== ATG19 Autophagy-related protein 19, Saccharomyces cerevisiae [P35193] ==

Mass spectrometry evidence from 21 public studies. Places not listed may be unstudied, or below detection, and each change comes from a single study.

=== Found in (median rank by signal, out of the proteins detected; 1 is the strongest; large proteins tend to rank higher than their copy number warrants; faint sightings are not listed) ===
- cultured cells	#2200 of 3800 (15 studies, middle half 1700 to 2700)

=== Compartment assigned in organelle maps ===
- cytosol (UniProt gives preautophagosomal structure membrane)	yeast cells

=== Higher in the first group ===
- tunicamycin (4 h) vs untreated [wild-type Saccharomyces cerevisiae cells grown in SCD medium]: 5.2x (n=4)
- tunicamycin (2 h) vs untreated [wild-type Saccharomyces cerevisiae cells grown in SCD medium]: 2.6x (n=4)
- rpn4 deletion vs wild type, both untreated [wild-type Saccharomyces cerevisiae cells grown in SCD medium]: 3.2x (n=4)
- tunicamycin (4 h) vs untreated, in rpn4 deletion cells [wild-type Saccharomyces cerevisiae cells grown in SCD medium]: 3.9x (n=4)
- 42 °C for 60 min vs 25 °C, Hsf1-depleted Msn2/4-deleted cells [Saccharomyces cerevisiae cells]: quantified only in Mutant pellet 42C (n=3)
- 37 °C for 60 min vs 25 °C, Hsf1-depleted Msn2/4-deleted cells [Saccharomyces cerevisiae cells]: quantified only in Mutant pellet 37C (n=3)
- Hsf1 depletion with Msn2/Msn4 deletion vs wild type, at 37 °C for 60 min [Saccharomyces cerevisiae cells]: 2.7x (n=3)
- 8 mM DTT (2 h) vs untreated [whole-cell homogenate of Saccharomyces cerevisiae (strain SSY122) cells grown in SCD medium]: 7.4x (n=3)
- 2 ug/ml tunicamycin (3 h) vs untreated [whole-cell homogenate of Saccharomyces cerevisiae (strain SSY122) cells grown in SCD medium]: 5x (n=3)
- oleate vs glucose as carbon source [whole cells of Saccharomyces cerevisiae strain BY4741]: 3.4x (n=4)
- antimycin A vs no antimycin A, 20 h glucose starvation [haploid Saccharomyces cerevisiae cells grown in SCD medium]: 1.9x (n=4)

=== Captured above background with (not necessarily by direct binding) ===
- GFP-Atg11 pull-down vs GFP alone [anti-GFP pull-downs from phosphate-starved Saccharomyces cerevisiae cells]: quantified only in Atg11 with Pho81 (n=4)

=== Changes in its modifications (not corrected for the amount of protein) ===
- S136 phosphorylation (P35193): starvation vs exponential growth [Saccharomyces cerevisiae BY4741 cells]: 2.4x lower (n=2)
- S243 phosphorylation (P35193): rapamycin for 1 h vs untreated, in npr1 deletion cells [Saccharomyces cerevisiae cells grown in synthetic dextrose complete medium]: 1.7x higher (n=3)
- T239 phosphorylation (P35193): rapamycin for 1 h vs untreated, in npr1 deletion cells [Saccharomyces cerevisiae cells grown in synthetic dextrose complete medium]: 2.5x higher (n=3)